# MEP1A, Meprin A subunit alpha in Homo sapiens [Q16819]

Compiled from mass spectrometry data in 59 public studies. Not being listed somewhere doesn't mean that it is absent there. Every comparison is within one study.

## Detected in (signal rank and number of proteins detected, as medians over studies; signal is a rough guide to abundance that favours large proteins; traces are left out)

  municipal wastewater influent (microbial community with Homo sapiens): no. 52 of 9000 (1 study)
  3D intestinal model: no. 27 of 1100 (1 study)
  gut microbiome (microbial community with Homo sapiens): no. 36 of 790 (1 study)
  3D intestinal model (Homo sapiens with Entamoeba histolytica): no. 53 of 1200 (1 study)
  feces: no. 56 of 610 (1 study)
  stool: no. 48 of 370 (1 study)
  stool microbiome (microbial community with Homo sapiens): no. 89 of 720 (1 study)
  choroid plexus organoids: no. 270 of 6300 (1 study)
  amniotic fluid: no. 190 of 1700 (2 studies, 130 to 240)
  feces (microbial community with Homo sapiens): no. 170 of 500 (4 studies, 33 to 300)
  ileum: no. 630 of 3500 (1 study)
  terminal ileum: no. 420 of 1500 (1 study)
  jejunal mucosa: no. 970 of 6400 (1 study)
  intestinal organoid monolayers (Homo sapiens with microbial community): no. 1000 of 6300 (1 study)
  rectal cancer: no. 1100 of 4000 (1 study)
  intestine: no. 930 of 2400 (2 studies, 400 to 1400)
  jejunal enterocytes: no. 1600 of 6200 (1 study)
  ileal surface epithelium: no. 690 of 1100 (1 study)
  colon goblet cells: no. 1800 of 6800 (1 study)
  transplanted colon organoids: no. 2500 of 6700 (1 study)
  liver metastasis: no. 2500 of 7000 (1 study)
  colorectal tumor: no. 2700 of 8000 (2 studies, 2100 to 3300)
  Caco-2 cells: no. 2400 of 5200 (1 study)
  colon mucosa: no. 2300 of 4200 (3 studies, 1900 to 2400)
  colon: no. 2500 of 4600 (4 studies, 1600 to 3500)
  Huh7 cells (Homo sapiens with SARS coronavirus): no. 3000 of 6500 (1 study)
  esophagus: no. 2200 of 3400 (1 study)
  Huh7 cells: no. 3400 of 7200 (2 studies, 3100 to 3700)
  colorectal adenoma: no. 3100 of 5200 (2 studies, 2700 to 3600)
  Huh7 cells (Homo sapiens with Severe acute respiratory syndrome coronavirus 2): no. 3800 of 7600 (1 study)
  colon organoids: no. 3900 of 7500 (1 study)
  colorectal cancer organoids: no. 3700 of 6200 (1 study)
  Huh7 cells (Homo sapiens with MERS coronavirus): no. 4400 of 6900 (1 study)
  SW1463 cells: no. 5300 of 8600 (1 study)

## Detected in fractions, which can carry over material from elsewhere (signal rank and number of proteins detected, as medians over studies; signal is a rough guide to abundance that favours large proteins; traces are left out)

  amniotic fluid, extracellular vesicles: no. 28 of 3400 (3 studies, 11 to 36)
  wastewater, soluble fraction (Homo sapiens with Sus scrofa with Gallus gallus with Bos taurus with Rattus norvegicus with Mus musculus): no. 73 of 620 (1 study)
  Caco-2 cells, culture medium: no. 280 of 2100 (2 studies, 220 to 340)
  amniotic fluid, depleted of abundant proteins (Homo sapiens with Human cytomegalovirus): no. 190 of 960 (1 study)
  Caco-2 cells, extracellular vesicles: no. 260 of 1700 (1 study)
  DiFi cells, extracellular nanoparticles: no. 260 of 1300 (1 study)
  hemodialysis filter membrane eluate, eluate: no. 290 of 1000 (1 study)
  LS1034 cells, culture medium: no. 760 of 5700 (1 study)

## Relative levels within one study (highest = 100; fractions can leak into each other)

  fractions of DiFi cells: heavy extracellular vesicles 100

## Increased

  primary colorectal cancer tumour vs normal colon tissue — formalin-fixed paraffin-embedded tissue from colorectal cancer patients — 2.4× (n=16)
  differentiated cells vs stem cells — differentiated epithelial cells of human colon organoids grown in vitro vs stem cells of human colon organoids grown in vitro — 2.6× (n=3)
  3D bioreactor vs 2D plate culture, exomeres — conditioned medium of human DiFi colorectal cancer cells — quantified only in Exomere 3D (n=3)
  basal-out suspension culture vs Matrigel culture, both in differentiation medium for 6 days — human jejunal enteroids derived from adult stem cells — 330× (n=4)
  apical-out suspension culture vs Matrigel culture, both in differentiation medium for 6 days — human jejunal enteroids derived from adult stem cells — 260× (n=4)
  day 59 duct-like organoids vs day 13 pancreatic progenitors — pancreatic cells differentiated in vitro from human embryonic stem cell line HUES8 — 2.3× (n=3)
  CKD stage 5 vs healthy controls — urine of adult people — 2.5× (n=6)
  CKD stage 5 vs CKD stage 1 — urine of adult people — 3.4× (n=9)
  July vs December sampling — 0.2 µm-filtered soluble fraction of 24-h composite wastewater from the inlets of 10 wastewater treatment plants in Catalonia — 3.1× (n=10)

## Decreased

  Entamoeba histolytica infection vs uninfected — 3D intestinal tissue model of human colon — 1.6× (n=3)
  adrenocortical tumour vs normal adrenal tissue — adrenal gland tissue from children — 3.8× (n=32)
  about 26 weeks vs about 20 weeks of gestation — albumin-depleted amniotic fluid from pregnant women — 4× (n=7)
  about 31-33 weeks vs about 20 weeks of gestation — albumin-depleted amniotic fluid from pregnant women — 7.9× (n=7)
  about 31-33 weeks vs about 26 weeks of gestation — albumin-depleted amniotic fluid from pregnant women — 2.3× (n=7)
  term vs second trimester gestation — extracellular vesicles isolated from human amniotic fluid — 30× (n=6)
  3D culture vs 2D culture — human C3A hepatocellular carcinoma cells — 3.3× (n=3)
  TNFa-mix vs untreated — human Caco-2 cells — 1.6× (n=6)
  colorectal cancer tumor vs adjacent normal tissue — colon tissue from colorectal cancer patients — 2× (n=45)
  interferon gamma (600 ng/ml, 48 h) vs DMSO vehicle control — colorectal cancer patient-derived organoid cells expanded in culture — 6× (n=3)
  MERS-CoV infection (24 h) vs mock — human Huh7 hepatoma cells — 2× (n=3)
  Zika virus infection vs mock, in empty-vector control cells — human Huh7.5 hepatoma cells transduced with lentivirus — quantified only in control mock (n=4)
  dengue virus 2 infection vs mock, in empty-vector control cells — human Huh7.5 hepatoma cells transduced with lentivirus — quantified only in control mock (n=5)
  ulcer edge vs paired non-involved tissue — ileal biopsies from patients with Crohn's disease — 1.6× (n=8)

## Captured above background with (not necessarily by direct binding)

  wild-type envelope pull-down vs control pull-down — anti-FLAG pull-downs from human Huh7 cells expressing FLAG-tagged dengue virus envelope protein — quantified only in Huh7 WT E (n=3)
  E273T envelope pull-down vs control pull-down — anti-FLAG pull-downs from human Huh7 cells expressing FLAG-tagged dengue virus envelope protein — quantified only in Huh7 E273T (n=3)

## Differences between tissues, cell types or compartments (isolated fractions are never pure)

  supermeres vs extracellular vesicle pellet, 3D culture — conditioned medium of human DiFi colorectal cancer cells — quantified only in EV pellet 3D (n=3)
  heavy EVs vs small EVs — conditioned medium of human DiFi colorectal cancer cells grown in a 3D hollow-fiber bioreactor — quantified only in Heavy EVs (n=4)